## TGGT1_213410 – putative small nuclear ribonucleoprotein f (snrnp-f), Toxoplasma gondii

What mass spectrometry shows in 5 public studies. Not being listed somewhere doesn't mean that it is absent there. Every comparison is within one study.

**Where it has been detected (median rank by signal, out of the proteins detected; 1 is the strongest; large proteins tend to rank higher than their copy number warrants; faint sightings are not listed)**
- cultured cells  no. 810 of 2600 (1 study)
- tachyzoites  no. 2000 of 4400 (3 studies, 850 to 2300)

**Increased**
- Toxoplasma gondii infection vs uninfected, in cultured human cells: quantified only in infected (n=6)